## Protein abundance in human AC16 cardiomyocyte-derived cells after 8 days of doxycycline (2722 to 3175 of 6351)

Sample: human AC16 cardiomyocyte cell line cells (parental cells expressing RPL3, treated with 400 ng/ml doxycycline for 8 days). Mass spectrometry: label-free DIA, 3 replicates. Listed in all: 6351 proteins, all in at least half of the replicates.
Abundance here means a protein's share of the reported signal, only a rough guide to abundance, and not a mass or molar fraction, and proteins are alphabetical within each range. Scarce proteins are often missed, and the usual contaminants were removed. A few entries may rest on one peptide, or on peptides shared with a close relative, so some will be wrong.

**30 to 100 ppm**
gene_name,accession,description
AATF,Q9NY61,Protein AATF
ABI1,Q8IZP0,Abl interactor 1
ACAA1,P09110,"3-ketoacyl-CoA thiolase, peroxisomal"
AHCTF1,Q8WYP5,Protein ELYS
AIDA,Q96BJ3,"Axin interactor, dorsalization-associated protein"
AK3,Q9UIJ7,"GTP:AMP phosphotransferase AK3, mitochondrial"
AK6,Q9Y3D8,Adenylate kinase isoenzyme 6
AKAP8,O43823,A-kinase anchor protein 8
AKAP8L,Q9ULX6,A-kinase anchor protein 8-like
ALDH3A2,P51648,Aldehyde dehydrogenase family 3 member A2
ANKFY1,Q9P2R3,Rabankyrin-5
AP1S2,P56377,AP-1 complex subunit sigma-2
AP3M1,Q9Y2T2,AP-3 complex subunit mu-1
APOBEC3C,Q9NRW3,DNA dC->dU-editing enzyme APOBEC-3C
APPL2,Q8NEU8,DCC-interacting protein 13-beta
AQR,O60306,RNA helicase aquarius
ARAP1,Q96P48,"Arf-GAP with Rho-GAP domain, ANK repeat and PH domain-containing protein 1"
ARFGEF1,Q9Y6D6,Brefeldin A-inhibited guanine nucleotide-exchange protein 1
ARHGAP29,Q52LW3,Rho GTPase-activating protein 29
ARHGEF11,O15085,Rho guanine nucleotide exchange factor 11
ARHGEF7,Q14155,Rho guanine nucleotide exchange factor 7
ARID1A,O14497,AT-rich interactive domain-containing protein 1A
ARL2BP,Q9Y2Y0,ADP-ribosylation factor-like protein 2-binding protein
ARLN,Q8WVX3,Sarcoplasmic/endoplasmic reticulum calcium ATPase regulator ARLN
ARMC6,Q6NXE6,Armadillo repeat-containing protein 6
ASH2L,Q9UBL3,Set1/Ash2 histone methyltransferase complex subunit ASH2
ATAD1,Q8NBU5,Outer mitochondrial transmembrane helix translocase
ATG12,O94817,Ubiquitin-like protein ATG12
ATP6AP2,O75787,Renin receptor
AUP1,Q9Y679,Lipid droplet-regulating VLDL assembly factor AUP1
AURKB,Q96GD4,Aurora kinase B
BABAM1,Q9NWV8,BRISC and BRCA1-A complex member 1
BAIAP2,Q9UQB8,BAR/IMD domain-containing adapter protein 2
BAK1,Q16611,Bcl-2 homologous antagonist/killer
BCAP29,Q9UHQ4,B-cell receptor-associated protein 29
BCL2L13,Q9BXK5,Bcl-2-like protein 13
BCS1L,Q9Y276,Mitochondrial chaperone BCS1
BROX,Q5VW32,BRO1 domain-containing protein BROX
C11orf68,Q9H3H3,UPF0696 protein C11orf68
C9orf78,Q9NZ63,Splicing factor C9orf78
CADM1,Q9BY67,Cell adhesion molecule 1
CC2D1A,Q6P1N0,Coiled-coil and C2 domain-containing protein 1A
CCDC43,Q96MW1,Coiled-coil domain-containing protein 43
CCNB1,P14635,G2/mitotic-specific cyclin-B1
CCS,O14618,Copper chaperone for superoxide dismutase
CD276,Q5ZPR3,CD276 antigen
CD58,P19256,Lymphocyte function-associated antigen 3
CD68,P34810,Macrosialin
CDC16,Q13042,Cell division cycle protein 16 homolog
CDC23,Q9UJX2,Cell division cycle protein 23 homolog
CDC27,P30260,Cell division cycle protein 27 homolog
CDC34,P49427,Ubiquitin-conjugating enzyme E2 R1
CDC42EP3,Q9UKI2,Cdc42 effector protein 3
CDCA5,Q96FF9,Sororin
CDH2,P19022,Cadherin-2
CDK5,Q00535,Cyclin-dependent kinase 5
CDK6,Q00534,Cyclin-dependent kinase 6
CDK9,P50750,Cyclin-dependent kinase 9
CEBPB,P17676,CCAAT/enhancer-binding protein beta
CEMIP2,Q9UHN6,Cell surface hyaluronidase CEMIP2
CEP85,Q6P2H3,Centrosomal protein of 85 kDa
CHAF1B,Q13112,Chromatin assembly factor 1 subunit B
CHCHD5,Q9BSY4,Coiled-coil-helix-coiled-coil-helix domain-containing protein 5
CHD8,Q9HCK8,Chromodomain-helicase-DNA-binding protein 8
CHMP4A,Q9BY43,Charged multivesicular body protein 4a
CHRM1,P11229,Muscarinic acetylcholine receptor M1
CISD1,Q9NZ45,CDGSH iron-sulfur domain-containing protein 1
CIT,O14578,Citron Rho-interacting kinase
CKB,P12277,Creatine kinase B-type
CLMP,Q9H6B4,CXADR-like membrane protein
CLNS1A,P54105,Methylosome subunit pICln
CLPX,O76031,"ATP-dependent clpX-like chaperone, mitochondrial"
CMSS1,Q9BQ75,Protein CMSS1
CMTR1,Q8N1G2,Cap-specific mRNA (nucleoside-2'-O-)-methyltransferase 1
CNOT2,Q9NZN8,CCR4-NOT transcription complex subunit 2
COA6,Q5JTJ3,Cytochrome c oxidase assembly factor 6 homolog
COA7,Q96BR5,Cytochrome c oxidase assembly factor 7
COASY,Q13057,Bifunctional coenzyme A synthase
COIL,P38432,Coilin
COMMD4,Q9H0A8,COMM domain-containing protein 4
COMMD6,Q7Z4G1,COMM domain-containing protein 6
COPS7A,Q9UBW8,COP9 signalosome complex subunit 7a
CORO7,P57737,Coronin-7
CPOX,P36551,"Oxygen-dependent coproporphyrinogen-III oxidase, mitochondrial"
CPSF2,Q9P2I0,Cleavage and polyadenylation specificity factor subunit 2
CPSF4,O95639,Cleavage and polyadenylation specificity factor subunit 4
CSNK1G2/CSNK1G3,P78368,Casein kinase I isoform gamma-2
CUL1,Q13616,Cullin-1
CWC27,Q6UX04,Spliceosome-associated protein CWC27 homolog
CWF19L1,Q69YN2,CWF19-like protein 1
CYP20A1,Q6UW02,Cytochrome P450 20A1
DAGLB,Q8NCG7,Diacylglycerol lipase-beta
DAXX,Q9UER7,Death domain-associated protein 6
DBT,P11182,"Lipoamide acyltransferase component of branched-chain alpha-keto acid dehydrogenase complex, mitochondrial"
DCAF13,Q9NV06,DDB1- and CUL4-associated factor 13
DCAF7,P61962,DDB1- and CUL4-associated factor 7
DCXR,Q7Z4W1,L-xylulose reductase
DDAH1,O94760,"N(G),N(G)-dimethylarginine dimethylaminohydrolase 1"
DDRGK1,Q96HY6,DDRGK domain-containing protein 1
DDX20,Q9UHI6,Probable ATP-dependent RNA helicase DDX20
DHX29,Q7Z478,ATP-dependent RNA helicase DHX29
DHX36,Q9H2U1,ATP-dependent DNA/RNA helicase DHX36
DHX38,Q92620,Pre-mRNA-splicing factor ATP-dependent RNA helicase PRP16
DHX57,Q6P158,Putative ATP-dependent RNA helicase DHX57
DIAPH3,Q9NSV4,Protein diaphanous homolog 3
DLG1,Q12959,Disks large homolog 1
DLGAP4,Q9Y2H0,Disks large-associated protein 4
DNAAF5,Q86Y56,Dynein axonemal assembly factor 5
DNAJB12,Q9NXW2,DnaJ homolog subfamily B member 12
DNAJB6,O75190,DnaJ homolog subfamily B member 6
DNAJC25/GNG10,Q9H1X3,DnaJ homolog subfamily C member 25
DNPEP,Q9ULA0,Aspartyl aminopeptidase
DPF2,Q92785,Zinc finger protein ubi-d4
DYNLL2,Q96FJ2,"Dynein light chain 2, cytoplasmic"
ECD,O95905,Protein ecdysoneless homolog
ECHDC1,Q9NTX5,Ethylmalonyl-CoA decarboxylase
EDC4,Q6P2E9,Enhancer of mRNA-decapping protein 4
EEA1,Q15075,Early endosome antigen 1
EFL1,Q7Z2Z2,Elongation factor-like GTPase 1
EIF1AD,Q8N9N8,Probable RNA-binding protein EIF1AD
EIF2B4,Q9UI10,Translation initiation factor eIF2B subunit delta
EIF2B5,Q13144,Translation initiation factor eIF2B subunit epsilon
EIF4EBP1,Q13541,Eukaryotic translation initiation factor 4E-binding protein 1
EMC3,Q9P0I2,ER membrane protein complex subunit 3
EP300,Q09472,Histone acetyltransferase p300
EPN1,Q9Y6I3,Epsin-1
EPN2,O95208,Epsin-2
EPS15,P42566,Epidermal growth factor receptor substrate 15
ERBIN,Q96RT1,Erbin
ERGIC3,Q9Y282,Endoplasmic reticulum-Golgi intermediate compartment protein 3
EXOC8,Q8IYI6,Exocyst complex component 8
FAHD2A,Q96GK7,"Oxaloacetate tautomerase FAHD2A, mitochondrial"
FAM91A1,Q658Y4,Protein FAM91A1
FASTKD2,Q9NYY8,"FAST kinase domain-containing protein 2, mitochondrial"
FBXO7,Q9Y3I1,F-box only protein 7
FECH,P22830,"Ferrochelatase, mitochondrial"
FHIP2A,Q5W0V3,FHF complex subunit HOOK interacting protein 2A
FKBP15,Q5T1M5,FK506-binding protein 15
FLAD1,Q8NFF5,FAD synthase
FLYWCH2,Q96CP2,FLYWCH family member 2
FMR1,Q06787,Fragile X messenger ribonucleoprotein 1
FTH1,P02794,Ferritin heavy chain
FZD7,O75084,Frizzled-7
GADD45GIP1,Q8TAE8,Large ribosomal subunit protein mL64
GALNT1,Q10472,Polypeptide N-acetylgalactosaminyltransferase 1
GATAD2A,Q86YP4,Transcriptional repressor p66-alpha
GINS3,Q9BRX5,DNA replication complex GINS protein PSF3
GINS4,Q9BRT9,DNA replication complex GINS protein SLD5
GLRX5,Q86SX6,"Glutaredoxin-related protein 5, mitochondrial"
GLYR1,Q49A26,Cytokine-like nuclear factor N-PAC
GMNN,O75496,Geminin
GNA13,Q14344,Guanine nucleotide-binding protein subunit alpha-13
GNAI1,P63096,Guanine nucleotide-binding protein G(i) subunit alpha-1
GNPDA2,Q8TDQ7,Glucosamine-6-phosphate deaminase 2
GNPNAT1,Q96EK6,Glucosamine 6-phosphate N-acetyltransferase
GOLPH3L,Q9H4A5,Golgi phosphoprotein 3-like
GRN,P28799,Progranulin
GSDME,O60443,Gasdermin-E
GTF2B,Q00403,Transcription initiation factor IIB
GTF2E1,P29083,General transcription factor IIE subunit 1
GTF3C4,Q9UKN8,General transcription factor 3C polypeptide 4
HDHD5,Q9BXW7,Haloacid dehalogenase-like hydrolase domain-containing 5
HEATR3,Q7Z4Q2,HEAT repeat-containing protein 3
HECTD1,Q9ULT8,E3 ubiquitin-protein ligase HECTD1
HERC4,Q5GLZ8,Probable E3 ubiquitin-protein ligase HERC4
HEXIM1,O94992,Protein HEXIM1
HOOK3,Q86VS8,Protein Hook homolog 3
HSD17B7,P56937,3-keto-steroid reductase/17-beta-hydroxysteroid dehydrogenase 7
IFT25,Q9Y547,Intraflagellar transport protein 25 homolog
IGF2BP3,O00425,Insulin-like growth factor 2 mRNA-binding protein 3
INPPL1,O15357,"Phosphatidylinositol 3,4,5-trisphosphate 5-phosphatase 2"
IPO8,O15397,Importin-8
JTB,O76095,Protein JTB
KCT2,Q8NC54,Keratinocyte-associated transmembrane protein 2
KDM1A,O60341,Lysine-specific histone demethylase 1A
KDM3B,Q7LBC6,Lysine-specific demethylase 3B
KIAA1143,Q96AT1,Uncharacterized protein KIAA1143
KIF14,Q15058,Kinesin-like protein KIF14
KIF22,Q14807,Kinesin-like protein KIF22
KIFC1,Q9BW19,Kinesin-like protein KIFC1
LACTB2,Q53H82,Endoribonuclease LACTB2
LARP7,Q4G0J3,La-related protein 7
LENG1,Q96BZ8,Leukocyte receptor cluster member 1
LGALS8,O00214,Galectin-8
LLPH,Q9BRT6,Protein LLP homolog
LMAN2L,Q9H0V9,VIP36-like protein
LNPEP,Q9UIQ6,Leucyl-cystinyl aminopeptidase
LOXL2,Q9Y4K0,Lysyl oxidase homolog 2
LPCAT2,Q7L5N7,Lysophosphatidylcholine acyltransferase 2
LPCAT3,Q6P1A2,Lysophospholipid acyltransferase 5
LRRC37A5P,Q49AS3,Putative protein LRRC37A5P
LSG1,Q9H089,Large subunit GTPase 1 homolog
LTV1,Q96GA3,Protein LTV1 homolog
MAK16,Q9BXY0,Protein MAK16 homolog
MAP1S,Q66K74,Microtubule-associated protein 1S
MBD2,Q9UBB5,Methyl-CpG-binding domain protein 2
MCU,Q8NE86,"Calcium uniporter protein, mitochondrial"
MEAF6,Q9HAF1,Chromatin modification-related protein MEAF6
MED15,Q96RN5,Mediator of RNA polymerase II transcription subunit 15
MED20,Q9H944,Mediator of RNA polymerase II transcription subunit 20
MED23,Q9ULK4,Mediator of RNA polymerase II transcription subunit 23
MEMO1,Q9Y316,Protein MEMO1
METTL1,Q9UBP6,tRNA (guanine-N(7)-)-methyltransferase
MGAT2,Q10469,"Alpha-1,6-mannosyl-glycoprotein 2-beta-N-acetylglucosaminyltransferase"
MIA3,Q5JRA6,Transport and Golgi organization protein 1 homolog
MICALL1,Q8N3F8,MICAL-like protein 1
MIEN1,Q9BRT3,Migration and invasion enhancer 1
MINPP1,Q9UNW1,Multiple inositol polyphosphate phosphatase 1
MOB4,Q9Y3A3,MOB-like protein phocein
MON2,Q7Z3U7,Protein MON2 homolog
MRE11,P49959,Double-strand break repair protein MRE11
MRFAP1,Q9Y605,MORF4 family-associated protein 1
MRGBP,Q9NV56,MRG/MORF4L-binding protein
MRI1,Q9BV20,Methylthioribose-1-phosphate isomerase
MRPL1,Q9BYD6,Large ribosomal subunit protein uL1m
MRPL13,Q9BYD1,Large ribosomal subunit protein uL13m
MRPL17,Q9NRX2,Large ribosomal subunit protein bL17m
MRPL18,Q9H0U6,Large ribosomal subunit protein uL18m
MRPL19,P49406,Large ribosomal subunit protein bL19m
MRPL2,Q5T653,Large ribosomal subunit protein uL2m
MRPL22,Q9NWU5,Large ribosomal subunit protein uL22m
MRPL24,Q96A35,Large ribosomal subunit protein uL24m
MRPL3,P09001,Large ribosomal subunit protein uL3m
MRPL39,Q9NYK5,Large ribosomal subunit protein mL39
MRPL43,Q8N983,Large ribosomal subunit protein mL43
MRPL45,Q9BRJ2,Large ribosomal subunit protein mL45
MRPL46,Q9H2W6,Large ribosomal subunit protein mL46
MRPL54,Q6P161,Large ribosomal subunit protein mL54
MRPS10,P82664,Small ribosomal subunit protein uS10m
MRPS11,P82912,Small ribosomal subunit protein uS11m
MRPS18A,Q9NVS2,Large ribosomal subunit protein mL66
MRPS2,Q9Y399,Small ribosomal subunit protein uS2m
MRPS35,P82673,Small ribosomal subunit protein mS35
MRPS6,P82932,Small ribosomal subunit protein bS6m
MRRF,Q96E11,"Ribosome-recycling factor, mitochondrial"
MT-CYB,P00156,Cytochrome b
MT-ND4,P03905,NADH-ubiquinone oxidoreductase chain 4
MT-ND5,P03915,NADH-ubiquinone oxidoreductase chain 5
MTFP1,Q9UDX5,Mitochondrial fission process protein 1
MTPAP,Q9NVV4,"Poly(A) RNA polymerase, mitochondrial"
MYLK,Q15746,"Myosin light chain kinase, smooth muscle"
MYO5A,Q9Y4I1,Unconventional myosin-Va
NACC1,Q96RE7,Nucleus accumbens-associated protein 1
NCK1,P16333,SH2/SH3 adapter protein NCK1
NDC1,Q9BTX1,Nucleoporin NDC1
NDUFA11,Q86Y39,NADH dehydrogenase [ubiquinone] 1 alpha subcomplex subunit 11
NDUFA12,Q9UI09,NADH dehydrogenase [ubiquinone] 1 alpha subcomplex subunit 12
NDUFA3,O95167,NADH dehydrogenase [ubiquinone] 1 alpha subcomplex subunit 3
NDUFA6,P56556,NADH dehydrogenase [ubiquinone] 1 alpha subcomplex subunit 6
NDUFB1,O75438,NADH dehydrogenase [ubiquinone] 1 beta subcomplex subunit 1
NDUFB8,O95169,"NADH dehydrogenase [ubiquinone] 1 beta subcomplex subunit 8, mitochondrial"
NDUFS4,O43181,"NADH dehydrogenase [ubiquinone] iron-sulfur protein 4, mitochondrial"
NDUFV3,P56181,"NADH dehydrogenase [ubiquinone] flavoprotein 3, mitochondrial"
NECAP1,Q8NC96,Adaptin ear-binding coat-associated protein 1
NFS1,Q9Y697,Cysteine desulfurase
NIT1,Q86X76,Deaminated glutathione amidase
NKRF,O15226,NF-kappa-B-repressing factor
NOB1,Q9ULX3,RNA-binding protein NOB1
NOL6,Q9H6R4,Nucleolar protein 6
NOL9,Q5SY16,Polynucleotide 5'-hydroxyl-kinase NOL9
NPC1,O15118,NPC intracellular cholesterol transporter 1
NR2C2AP,Q86WQ0,Nuclear receptor 2C2-associated protein
NR3C1,P04150,Glucocorticoid receptor
NRAS,P01111,GTPase NRas
NRBP1,Q9UHY1,Nuclear receptor-binding protein
NSD2,O96028,Histone-lysine N-methyltransferase NSD2
NT5DC1,Q5TFE4,5'-nucleotidase domain-containing protein 1
NUDCD2,Q8WVJ2,NudC domain-containing protein 2
NUDCD3,Q8IVD9,NudC domain-containing protein 3
NUP58,Q9BVL2,Nucleoporin p58/p45
NXT1,Q9UKK6,NTF2-related export protein 1
OGA,O60502,Protein O-GlcNAcase
ORC3,Q9UBD5,Origin recognition complex subunit 3
ORC4,O43929,Origin recognition complex subunit 4
OSBPL11,Q9BXB4,Oxysterol-binding protein-related protein 11
OVCA2,Q8WZ82,Esterase OVCA2
OXA1L,Q15070,Mitochondrial inner membrane protein OXA1L
PACS1,Q6VY07,Phosphofurin acidic cluster sorting protein 1
PACSIN3,Q9UKS6,Protein kinase C and casein kinase substrate in neurons protein 3
PAPOLA,P51003,Poly(A) polymerase alpha
PC,P11498,"Pyruvate carboxylase, mitochondrial"
PCLAF,Q15004,PCNA-associated factor
PDE12,Q6L8Q7,"2',5'-phosphodiesterase 12"
PDE6D,O43924,"Retinal rod rhodopsin-sensitive cGMP 3',5'-cyclic phosphodiesterase subunit delta"
PDIA5,Q14554,Protein disulfide-isomerase A5
PDLIM2,Q96JY6,PDZ and LIM domain protein 2
PDXDC1,Q6P996,Pyridoxal-dependent decarboxylase domain-containing protein 1
PEDS1,A5PLL7,Plasmanylethanolamine desaturase 1
PEX19,P40855,Peroxisomal biogenesis factor 19
PHAX,Q9H814,Phosphorylated adapter RNA export protein
PHIP,Q8WWQ0,PH-interacting protein
PHPT1,Q9NRX4,14 kDa phosphohistidine phosphatase
PIP5K1A,Q99755,Phosphatidylinositol 4-phosphate 5-kinase type-1 alpha
PIR,O00625,Pirin
PKN2,Q16513,Serine/threonine-protein kinase N2
PLA2G15,Q8NCC3,Lysosomal phospholipase A and acyltransferase
PLCG1,P19174,"1-phosphatidylinositol 4,5-bisphosphate phosphodiesterase gamma-1"
PMF1,Q6P1K2,Polyamine-modulated factor 1
PNPO,Q9NVS9,Pyridoxine-5'-phosphate oxidase
POGLUT3,Q7Z4H8,Protein O-glucosyltransferase 3
POLR1G,O15446,DNA-directed RNA polymerase I subunit RPA34
POLR3F,Q9H1D9,DNA-directed RNA polymerase III subunit RPC6
PON2,Q15165,Serum paraoxonase/arylesterase 2
PPIE,Q9UNP9,Peptidyl-prolyl cis-trans isomerase E
PPIL3,Q9H2H8,Peptidyl-prolyl cis-trans isomerase-like 3
PPM1B,O75688,Protein phosphatase 1B
PPP1R10,Q96QC0,Serine/threonine-protein phosphatase 1 regulatory subunit 10
PPP4R2,Q9NY27,Serine/threonine-protein phosphatase 4 regulatory subunit 2
PRC1,O43663,Protein regulator of cytokinesis 1
PREB,Q9HCU5,Guanine nucleotide-exchange factor SEC12
PREPL,Q4J6C6,Prolyl endopeptidase-like
PRIM1,P49642,DNA primase small subunit
PRKACA,P17612,cAMP-dependent protein kinase catalytic subunit alpha
PRP4K,Q13523,Serine/threonine-protein kinase PRP4 homolog
PRPSAP1,Q14558,Phosphoribosyl pyrophosphate synthase-associated protein 1
PSMB8,P28062,Proteasome subunit beta type-8
PTDSS1,P48651,Phosphatidylserine synthase 1
PTPN2,P17706,Tyrosine-protein phosphatase non-receptor type 2
PTPN23,Q9H3S7,Tyrosine-protein phosphatase non-receptor type 23
PUM1,Q14671,Pumilio homolog 1
PUS7,Q96PZ0,Pseudouridylate synthase 7 homolog
PYCR3,Q53H96,Pyrroline-5-carboxylate reductase 3
QRICH1,Q2TAL8,Transcriptional regulator QRICH1
RAB34,P0DI83,"Ras-related protein Rab-34, isoform NARR"
RAB5IF,Q9BUV8,GEL complex subunit OPTI
RAB8B,Q92930,Ras-related protein Rab-8B
RABGAP1,Q9Y3P9,Rab GTPase-activating protein 1
RABL3,Q5HYI8,Rab-like protein 3
RAC2,P15153,Ras-related C3 botulinum toxin substrate 2
RACGAP1,Q9H0H5,Rac GTPase-activating protein 1
RAD50,Q92878,DNA repair protein RAD50
RAMAC,Q9BTL3,RNA guanine-N7 methyltransferase activating subunit
RAP2B,P61225,Ras-related protein Rap-2b
RAPH1,Q70E73,Ras-associated and pleckstrin homology domains-containing protein 1
RBBP5,Q15291,Retinoblastoma-binding protein 5
RCL1,Q9Y2P8,RNA 3'-terminal phosphate cyclase-like protein
RCOR1,Q9UKL0,REST corepressor 1
RETREG3,Q86VR2,Reticulophagy regulator 3
RMDN3,Q96TC7,Regulator of microtubule dynamics protein 3
RPL3L,Q92901,Ribosomal protein uL3-like
RPS6KA3,P51812,Ribosomal protein S6 kinase alpha-3
RRP1B,Q14684,Ribosomal RNA processing protein 1 homolog B
RSF1,Q96T23,Remodeling and spacing factor 1
RTCA,O00442,RNA 3'-terminal phosphate cyclase
RTF1,Q92541,RNA polymerase-associated protein RTF1 homolog
RTF2,Q9BY42,Replication termination factor 2
SAMD9,Q5K651,Sterile alpha motif domain-containing protein 9
SCARB1,Q8WTV0,Scavenger receptor class B member 1
SCPEP1,Q9HB40,Retinoid-inducible serine carboxypeptidase
SCYL2,Q6P3W7,SCY1-like protein 2
SDHC,Q99643,"Succinate dehydrogenase cytochrome b560 subunit, mitochondrial"
SEC16A,O15027,Protein transport protein Sec16A
SEC24A,O95486,Protein transport protein Sec24A
SEH1L,Q96EE3,Nucleoporin SEH1
SELENOF,O60613,Selenoprotein F
SERPINB1,P30740,Leukocyte elastase inhibitor
SFXN3,Q9BWM7,Sideroflexin-3
SHPK,Q9UHJ6,Sedoheptulokinase
SIGMAR1,Q99720,Sigma non-opioid intracellular receptor 1
SKIC3,Q6PGP7,Superkiller complex protein 3
SLC1A4,P43007,Neutral amino acid transporter A
SLC25A12,O75746,"Electrogenic aspartate/glutamate antiporter SLC25A12, mitochondrial"
SLC2A3,P11169,"Solute carrier family 2, facilitated glucose transporter member 3"
SLC30A7,Q8NEW0,Zinc transporter 7
SLC7A1,P30825,High affinity cationic amino acid transporter 1
SLFN5,Q08AF3,Schlafen family member 5
SLTM,Q9NWH9,SAFB-like transcription modulator
SMAD3,P84022,Mothers against decapentaplegic homolog 3
SMAD4,Q13485,Mothers against decapentaplegic homolog 4
SMAP,O00193,Small acidic protein
SMPD4,Q9NXE4,Sphingomyelin phosphodiesterase 4
SNAPIN,O95295,SNARE-associated protein Snapin
SNX17,Q15036,Sorting nexin-17
SPR,P35270,Sepiapterin reductase
SPTLC2,O15270,Serine palmitoyltransferase 2
SS18,Q15532,Protein SSXT
SSU72,Q9NP77,RNA polymerase II subunit A C-terminal domain phosphatase SSU72
STAG2,Q8N3U4,Cohesin subunit SA-2
STAM2,O75886,Signal transducing adapter molecule 2
STK10,O94804,Serine/threonine-protein kinase 10
STK38,Q15208,Serine/threonine-protein kinase 38
STRN,O43815,Striatin
STX5,Q13190,Syntaxin-5
SUGP2,Q8IX01,SURP and G-patch domain-containing protein 2
SUPV3L1,Q8IYB8,"ATP-dependent RNA helicase SUPV3L1, mitochondrial"
SYVN1,Q86TM6,E3 ubiquitin-protein ligase synoviolin
SZRD1,Q7Z422,SUZ RNA-binding domain-containing
TACC1,O75410,Transforming acidic coiled-coil-containing protein 1
TACO1,Q9BSH4,Translational activator of cytochrome c oxidase 1
TAF9,Q16594,Transcription initiation factor TFIID subunit 9
TBC1D10B,Q4KMP7,TBC1 domain family member 10B
TBC1D23,Q9NUY8,TBC1 domain family member 23
TBL1X,O60907,F-box-like/WD repeat-containing protein TBL1X
TCAF1,Q9Y4C2,TRPM8 channel-associated factor 1
TCEAL4,Q96EI5,Transcription elongation factor A protein-like 4
TEX10,Q9NXF1,Testis-expressed protein 10
THBS2,P35442,Thrombospondin-2
TIMM23/TIMM23B,O14925,Mitochondrial import inner membrane translocase subunit Tim23
TMEM201,Q5SNT2,Transmembrane protein 201
TMEM230,Q96A57,Transmembrane protein 230
TMEM245,Q9H330,Transmembrane protein 245
TMEM30A,Q9NV96,Cell cycle control protein 50A
TOE1,Q96GM8,Target of EGR1 protein 1
TOLLIP,Q9H0E2,Toll-interacting protein
TOM1L2,Q6ZVM7,TOM1-like protein 2
TOMM20,Q15388,Mitochondrial import receptor subunit TOM20 homolog
TOMM7,Q9P0U1,Mitochondrial import receptor subunit TOM7 homolog
TOR1B,O14657,Torsin-1B
TOX4,O94842,TOX high mobility group box family member 4
TPBG,Q13641,Trophoblast glycoprotein
TRAPPC5,Q8IUR0,Trafficking protein particle complex subunit 5
TRIAP1,O43715,TP53-regulated inhibitor of apoptosis 1
TRMT6,Q9UJA5,tRNA (adenine(58)-N(1))-methyltransferase non-catalytic subunit TRM6
TSEN34,Q9BSV6,tRNA-splicing endonuclease subunit Sen34
TSNAX,Q99598,Translin-associated protein X
TSPAN6,O43657,Tetraspanin-6
TSR2,Q969E8,Pre-rRNA-processing protein TSR2 homolog
TSSC4,Q9Y5U2,U5 small nuclear ribonucleoprotein TSSC4
TWSG1,Q9GZX9,Twisted gastrulation protein homolog 1
UBAP2,Q5T6F2,Ubiquitin-associated protein 2
UBE2O,Q9C0C9,(E3-independent) E2 ubiquitin-conjugating enzyme
UBE2R2,Q712K3,Ubiquitin-conjugating enzyme E2 R2
UBE2T,Q9NPD8,Ubiquitin-conjugating enzyme E2 T
UBE4B,O95155,Ubiquitin conjugation factor E4 B
UBFD1,O14562,Ubiquitin domain-containing protein UBFD1
UBL7,Q96S82,Ubiquitin-like protein 7
UBQLN4,Q9NRR5,Ubiquilin-4
UBR5,O95071,E3 ubiquitin-protein ligase UBR5
UBXN7,O94888,UBX domain-containing protein 7
UQCC3,Q6UW78,Ubiquinol-cytochrome-c reductase complex assembly factor 3
UQCR11,O14957,Cytochrome b-c1 complex subunit 10
USP11,P51784,Ubiquitin carboxyl-terminal hydrolase 11
USP4,Q13107,Ubiquitin carboxyl-terminal hydrolase 4
UTP15,Q8TED0,U3 small nucleolar RNA-associated protein 15 homolog
UTP18,Q9Y5J1,U3 small nucleolar RNA-associated protein 18 homolog
UTRN,P46939,Utrophin
VKORC1L1,Q8N0U8,Vitamin K epoxide reductase complex subunit 1-like protein 1
VPS25,Q9BRG1,Vacuolar protein-sorting-associated protein 25
VPS45,Q9NRW7,Vacuolar protein sorting-associated protein 45
VPS51,Q9UID3,Vacuolar protein sorting-associated protein 51 homolog
WASHC2C,Q9Y4E1,WASH complex subunit 2C
WASHC3,Q9Y3C0,WASH complex subunit 3
WDHD1,O75717,WD repeat and HMG-box DNA-binding protein 1
WDR41,Q9HAD4,WD repeat-containing protein 41
WDR6,Q9NNW5,tRNA (34-2'-O)-methyltransferase regulator WDR6
WRAP53,Q9BUR4,Telomerase Cajal body protein 1
YY1,P25490,Transcriptional repressor protein YY1
ZBTB8OS,Q8IWT0,Protein archease
ZC3H18,Q86VM9,Zinc finger CCCH domain-containing protein 18
ZDHHC5,Q9C0B5,Palmitoyltransferase ZDHHC5
ZFPL1,O95159,Zinc finger protein-like 1
ZNF407,Q9C0G0,Zinc finger protein 407
ZNF638,Q14966,Zinc finger protein 638
ZPR1,O75312,Zinc finger protein ZPR1